## Protein content of postnatal day 17 rat ovaries from vehicle-treated litters (rows 1–259 of 2339)

This profile covers whole ovaries from female Wistar rat pups 17 days after birth. Their dams had been dosed with corn oil alone through gestation and lactation, forming the control group for an experiment on prenatal and lactational exposure to endocrine disruptors. The juvenile ovary at this stage holds growing follicles of all classes, surrounded by stroma and blood vessels.

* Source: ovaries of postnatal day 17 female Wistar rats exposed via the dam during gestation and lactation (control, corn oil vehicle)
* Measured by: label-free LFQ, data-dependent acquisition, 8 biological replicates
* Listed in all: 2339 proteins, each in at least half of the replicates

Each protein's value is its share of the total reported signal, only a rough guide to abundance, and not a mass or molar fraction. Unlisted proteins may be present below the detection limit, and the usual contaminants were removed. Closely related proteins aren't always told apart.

* Alb [P02770]	55000 ppm
* Actg1 [P63259]	35000 ppm
* Hist1h2bl [Q00715]	31000 ppm
* H2aj/H2ac25 [A9UMV8]	30000 ppm
* H4c2 [P62804]	23000 ppm
* Tubb4b [Q6P9T8]	19000 ppm
* Tuba1b/Tuba4a [Q6P9V9]	17000 ppm
* Hist2h3c2 [D3ZJ08]	16000 ppm
* Col6a3 [D4A111]	16000 ppm
* Eef1a1 [P62630]	14000 ppm
* Gapdh [P04797]	12000 ppm
* Gsta3 [P04904]	9500 ppm
* Hmgcs2 [P22791]	8200 ppm
* Ppia [P10111]	8000 ppm
* Eef2 [P05197]	7700 ppm
* Atp5f1b [P10719]	7500 ppm
* Hsd3b1 [P22071]	7200 ppm
* Serpinh1 [P29457]	7100 ppm
* Ptbp1 [Q00438]	6600 ppm
* Hspd1 [P63039]	6600 ppm
* Hbb [P02091]	6200 ppm
* Hspa8 [P63018]	5500 ppm
* Atp5f1a [P15999]	5200 ppm
* Hsp90b1 [Q66HD0]	5100 ppm
* Pebp1 [P31044]	5000 ppm
* Vim [P31000]	5000 ppm
* Flna [C0JPT7]	4800 ppm
* Afp [P02773]	4600 ppm
* Cyp11a1 [P14137]	4600 ppm
* Hba1 [P01946]	4400 ppm
* Akr1b8 [G3V786]	4400 ppm
* Gstm2 [P08010]	4200 ppm
* Slc25a5 [Q09073]	4000 ppm
* Cltc [P11442]	3900 ppm
* Ldha [P04642]	3900 ppm
* Hnrnpa2b1 [A7VJC2]	3900 ppm
* Hnrnpa3 [Q6URK4]	3700 ppm
* Tkt [P50137]	3700 ppm
* Aldh2 [P11884]	3700 ppm
* Tubb5 [P69897]	3600 ppm
* Pdia3 [P11598]	3600 ppm
* Col6a1 [D3ZUL3]	3600 ppm
* Hnrnpk [P61980]	3500 ppm
* Vcp [P46462]	3300 ppm
* Hnrnpu [Q6IMY8]	3300 ppm
* Ass1 [P09034]	3100 ppm
* Eno1 [P04764]	3000 ppm
* Akr1b1 [P07943]	3000 ppm
* Col6a2 [F1LNH3]	3000 ppm
* H3-3b [P84245]	2900 ppm
* Aldoa [P05065]	2900 ppm
* Pgk1 [P16617]	2900 ppm
* Pkm [P11980]	2800 ppm
* Hspa5 [P06761]	2800 ppm
* Cfl1 [P45592]	2700 ppm
* Hsp90ab1 [P34058]	2700 ppm
* Uba1 [Q5U300]	2700 ppm
* Cbr1 [A0A096MJ24]	2600 ppm
* Eef1g [Q68FR6]	2600 ppm
* Ldhb [P42123]	2500 ppm
* Padi6 [D4ABN7]	2500 ppm
* Hadha [Q64428]	2400 ppm
* Prdx2 [P35704]	2400 ppm
* Park7 [O88767]	2400 ppm
* Anxa2 [Q07936]	2300 ppm
* Rpsa [P38983]	2300 ppm
* Hnrnpl [F1LQ48]	2200 ppm
* Rpl7 [P05426]	2200 ppm
* Acaa2 [P13437]	2200 ppm
* Prdx1 [Q63716]	2200 ppm
* Me1 [P13697]	2100 ppm
* Actn1 [Q9Z1P2]	2100 ppm
* Calr [P18418]	2100 ppm
* Anxa6 [P48037]	2100 ppm
* Hnrnpf [Q794E4]	2000 ppm
* Hspe1 [P26772]	2000 ppm
* Apoa1 [P04639]	2000 ppm
* Hsd3b [P22072]	2000 ppm
* Hnrnpm [Q62826]	2000 ppm
* Dpysl2 [P47942]	2000 ppm
* P4hb [P04785]	2000 ppm
* Pgam1 [P25113]	2000 ppm
* Ganab [D3ZAN3]	1900 ppm
* Ywhae [P62260]	1900 ppm
* Idh2 [P56574]	1900 ppm
* Gsta4 [P14942]	1800 ppm
* Myl6 [Q64119]	1800 ppm
* Ahnak [M0R9D5]	1800 ppm
* Isyna1 [Q6AYK3]	1800 ppm
* Hnrnpa1 [P04256]	1800 ppm
* Cs [Q8VHF5]	1800 ppm
* Ran/Rasl2-9 [P62828]	1700 ppm
* Tpi1 [P48500]	1700 ppm
* Gstm1 [P04905]	1700 ppm
* Uchl1 [Q00981]	1700 ppm
* S100a11 [Q6B345]	1700 ppm
* Cox6a1 [P10818]	1700 ppm
* Nme2 [P19804]	1700 ppm
* C3 [P01026]	1700 ppm
* Gstp1 [P04906]	1700 ppm
* Ddx39b [Q63413]	1700 ppm
* Rack1 [P63245]	1700 ppm
* Rplp1 [P19944]	1600 ppm
* Phb1 [P67779]	1600 ppm
* Pfn1 [P62963]	1600 ppm
* H1-4 [P15865]	1600 ppm
* Hnrnpd [Q9JJ54]	1500 ppm
* Tln1 [G3V852]	1500 ppm
* Tpp2 [Q64560]	1500 ppm
* Hadhb [Q60587]	1500 ppm
* Anxa5 [P14668]	1500 ppm
* Prdx6 [O35244]	1500 ppm
* Npm1 [P13084]	1500 ppm
* Tardbp [I6L9G6]	1500 ppm
* Gpi [Q6P6V0]	1500 ppm
* Cct2 [Q5XIM9]	1500 ppm
* Hnrnpab [Q9QX80]	1500 ppm
* Rpl3 [P21531]	1400 ppm
* Akr1c9 [P23457]	1400 ppm
* Rps15 [P62845]	1400 ppm
* Mdh2 [P04636]	1400 ppm
* Rpl4 [P50878]	1400 ppm
* Calm1 [D4ABV5]	1400 ppm
* Eif4a1 [Q6P3V8]	1400 ppm
* Pdia6 [Q63081]	1400 ppm
* Mdh1 [O88989]	1400 ppm
* Got2 [P00507]	1400 ppm
* Cnn3 [P37397]	1400 ppm
* Gdi1 [P50398]	1300 ppm
* Gdi2 [P50399]	1300 ppm
* Lgals1 [P11762]	1300 ppm
* Aldh9a1 [Q9JLJ3]	1300 ppm
* Eif5a [Q3T1J1]	1300 ppm
* Vdac1 [Q9Z2L0]	1300 ppm
* Prkar2b [P12369]	1300 ppm
* Ywhaq [P68255]	1300 ppm
* Dync1h1 [P38650]	1300 ppm
* Ywhag [P61983]	1300 ppm
* Nono [Q5FVM4]	1300 ppm
* Acsbg1 [Q924N5]	1300 ppm
* Got1 [P13221]	1200 ppm
* H2ac18 [P0CC09]	1200 ppm
* Col14a1 [D3ZZT9]	1200 ppm
* Pabpc1 [Q9EPH8]	1200 ppm
* Ckb [P07335]	1200 ppm
* Ahsg [P24090]	1200 ppm
* Rps4x [P62703]	1200 ppm
* Rps3 [P62909]	1200 ppm
* Hspa4 [O88600]	1200 ppm
* Rbbp7 [Q71UF4]	1200 ppm
* Cct7 [D4AC23]	1200 ppm
* Cct6a [Q3MHS9]	1200 ppm
* Sptan1 [P16086]	1200 ppm
* Ppib [P24368]	1100 ppm
* Pygb [P53534]	1100 ppm
* Copa [G3V6T1]	1100 ppm
* Pnp [P85973]	1100 ppm
* Phb2 [Q5XIH7]	1100 ppm
* Hyou1 [Q63617]	1100 ppm
* Aco2 [Q9ER34]	1100 ppm
* Actn4 [Q9QXQ0]	1000 ppm
* Fdxr [P56522]	1000 ppm
* Kpnb1 [P52296]	1000 ppm
* Hspa9 [P48721]	1000 ppm
* Rps10l6 [D3ZJY5]	1000 ppm
* Cand1 [P97536]	990 ppm
* Rps7 [P62083]	980 ppm
* Trim28 [O08629]	980 ppm
* Rbm3 [Q925G0]	980 ppm
* Tuba1a [P68370]	970 ppm
* Cct5 [Q68FQ0]	970 ppm
* Cyp17a1 [P11715]	960 ppm
* Rps2 [P27952]	950 ppm
* Cap1 [Q08163]	950 ppm
* Actr3 [Q4V7C7]	950 ppm
* Tcp1 [P28480]	940 ppm
* Rplp0 [P19945]	940 ppm
* Ppp2cb/Ppp2ca [P62716]	920 ppm
* Snd1 [Q66X93]	920 ppm
* Tagln2 [Q5XFX0]	920 ppm
* Hsd17b4 [P97852]	920 ppm
* Eprs1 [Q6TXE9]	920 ppm
* Glud1 [P10860]	910 ppm
* Pafah1b2 [O35264]	910 ppm
* Dstn [Q7M0E3]	910 ppm
* Acly [P16638]	900 ppm
* Pcbp2 [Q6AYU5]	900 ppm
* Ywhaz [P63102]	880 ppm
* Rpl7a [P62425]	870 ppm
* Rps3a [P49242]	870 ppm
* Usp5 [D3ZVQ0]	860 ppm
* Rpl5 [P09895]	860 ppm
* Psmb2 [P40307]	860 ppm
* Tagln [P31232]	850 ppm
* Cse1l [D3ZPR0]	850 ppm
* Txn [P11232]	850 ppm
* Iqgap1 [G3V7Q7]	840 ppm
* Cct3 [Q6P502]	840 ppm
* Sdha [Q920L2]	830 ppm
* Idh1 [P41562]	830 ppm
* Gnb2 [P54313]	830 ppm
* Prdx3 [Q9Z0V6]	830 ppm
* Tpt1 [P63029]	820 ppm
* Rpl6 [P21533]	820 ppm
* Ahcy [P10760]	810 ppm
* Rps8 [P62243]	810 ppm
* Lmnb1 [P70615]	810 ppm
* Vars1 [Q04462]	810 ppm
* Atp5po [Q06647]	810 ppm
* Paics [P51583]	790 ppm
* Myl9 [Q64122]	790 ppm
* Rbbp4 [D4A250]	790 ppm
* Rpl15 [P61314]	790 ppm
* Rps15a [P62246]	780 ppm
* Pls3 [Q63598]	780 ppm
* Set [Q63945]	780 ppm
* Sod1 [P07632]	780 ppm
* Pgd [P85968]	770 ppm
* Hint1 [P62959]	770 ppm
* Aldh1a1 [P51647]	770 ppm
* Hnrnpa0 [F1M3H8]	770 ppm
* Ddost [Q641Y0]	770 ppm
* Aprt [P36972]	770 ppm
* Rps13 [P62278]	770 ppm
* Fasn [P12785]	760 ppm
* Lum [P51886]	760 ppm
* Ddx17 [E9PT29]	760 ppm
* Txndc5 [D3ZZC1]	760 ppm
* Arhgdia [Q5XI73]	750 ppm
* Plod2 [G3V9I0]	750 ppm
* Eef1b2 [A6IPG1]	750 ppm
* Mif [P30904]	750 ppm
* Atp5pb [P19511]	750 ppm
* Rps5 [P24050]	740 ppm
* Tgm2 [Q9WVJ6]	740 ppm
* Rpl9 [P17077]	740 ppm
* Atic [O35567]	740 ppm
* Mug1 [Q03626]	730 ppm
* Rpn1 [P07153]	730 ppm
* Akr1a1 [P51635]	730 ppm
* Sfpq [F1LQW3]	720 ppm
* Ppp2r1a [Q5XI34]	720 ppm
* Sec31a [Q9Z2Q1]	700 ppm
* Hsd17b10 [O70351]	700 ppm
* Prpf8 [G3V6H2]	700 ppm
* Acadl [P15650]	690 ppm
* Alyref [D3ZXH7]	690 ppm
* Selenbp1 [Q8VIF7]	690 ppm
* C1qbp [O35796]	690 ppm
* Etfa [P13803]	690 ppm
* Rpl17 [P24049]	690 ppm
* Aco1 [G3V6S2]	690 ppm
* Hpx [P20059]	680 ppm
* Hnrnph1 [Q8VHV7]	680 ppm
* Wdr1 [Q5RKI0]	680 ppm
* Ssb [P38656]	680 ppm
* Rpl18a [P62718]	680 ppm
* Rps17 [P04644]	680 ppm
* Rps12 [P63324]	670 ppm

Blood proteins such as albumin, alpha-fetoprotein and haemoglobin are prominent because the whole organ, blood included, was extracted. Steroid-synthesis enzymes (Hsd3b1, Cyp11a1) sit high, reflecting steroidogenic follicle cells. Zona pellucida protein 4, made by growing oocytes, is detected further down.